## Slc12a4 (Solute carrier family 12 member 4) in Rattus norvegicus [Q63632]

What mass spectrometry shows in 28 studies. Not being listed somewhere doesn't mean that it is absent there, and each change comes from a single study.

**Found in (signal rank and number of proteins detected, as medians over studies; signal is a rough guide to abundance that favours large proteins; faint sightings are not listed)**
lung  no. 1700 of 6400 (2 studies, 1500 to 1900)
left atrium  no. 1700 of 5600 (1 study)
right atrium  no. 1800 of 5700 (1 study)
cardiomyocytes  no. 1500 of 4000 (3 studies, 1400 to 2200)
lateral septum  no. 1600 of 3800 (1 study)
bone marrow mesenchymal stromal cells  no. 2400 of 7300 (1 study)
cardiac fibroblasts  no. 1600 of 2800 (1 study)
cardiomyocyte-neuron co-culture  no. 1500 of 2500 (1 study)
neurointermediate lobe of pituitary  no. 2700 of 7400 (2 studies, 2000 to 3300)
left ventricle  no. 2400 of 5400 (1 study)
heart  no. 2700 of 6400 (3 studies, 2300 to 3000)
R28 cells  no. 2300 of 4200 (1 study)
right ventricle  no. 2800 of 5300 (1 study)
cultured neuronal cells  no. 3000 of 6300 (1 study)
astrocytes  no. 2400 of 3700 (1 study)
heart left ventricle  no. 2500 of 3900 (1 study)
Sertoli cells  no. 2900 of 4400 (1 study)
atrial cardiomyocytes  no. 2900 of 4400 (1 study)
kidney  no. 3900 of 7600 (2 studies, 2700 to 5000)
glomerulus  no. 3700 of 6200 (1 study)
trigeminal ganglion  no. 3300 of 4800 (1 study)
kidney tubules  no. 4100 of 5900 (1 study)
frontal cortex  no. 4500 of 6700 (1 study)

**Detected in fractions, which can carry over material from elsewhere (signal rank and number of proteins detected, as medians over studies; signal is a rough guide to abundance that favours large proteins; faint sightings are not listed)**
L6 myoblasts, membranes  no. 380 of 6200 (1 study)

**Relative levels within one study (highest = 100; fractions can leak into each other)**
left atrium 100, right atrium 77, left ventricle 45, right ventricle 35
microvascular fragment spheroids 100, angiotumoroids 65, tumor cell spheroids 43

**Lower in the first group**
angiotumoroid (tumor cells plus microvascular fragments) vs microvascular fragment spheroid, in angiotumoroids of primary rat breast tumor cells co-cultured with adipose-derived microvascular fragments in low-attachment culture vs spheroids of rat adipose-derived microvascular fragments grown in low-attachment culture: 1.5x (n=4)

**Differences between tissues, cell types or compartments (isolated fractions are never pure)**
left atrium vs left ventricle, in heart tissue of rats: 2.1x higher (n=3)
right atrium vs right ventricle, in heart tissue of rats: 2.2x higher (n=3)

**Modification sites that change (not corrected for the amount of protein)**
S964 phosphorylation (Q63632): thapsigargin vs untreated, in differentiated rat L6 myotubes: 7.8x higher (n=4)
S964 phosphorylation (Q63632): hyperosmotic stress vs untreated, in differentiated rat L6 myotubes: 2.6x higher (n=3)
S967 phosphorylation (Q63632): thapsigargin vs untreated, in differentiated rat L6 myotubes: 3.8x higher (n=4)
S967 phosphorylation (Q63632): hyperosmotic stress vs untreated, in differentiated rat L6 myotubes: 2.3x higher (n=3)
S973 phosphorylation (Q63632): hyperosmotic stress vs untreated, in differentiated rat L6 myotubes: 1.9x higher (n=3)
T926 phosphorylation (Q63632): myocardial hypertrophy and fibrosis model vs control, in rat cardiac cells in an in vitro model of myocardial hypertrophy and fibrosis: 1.7x lower (n=3)
T983 phosphorylation (Q63632): myocardial hypertrophy and fibrosis model vs control, in rat cardiac cells in an in vitro model of myocardial hypertrophy and fibrosis: 1.8x lower (n=3)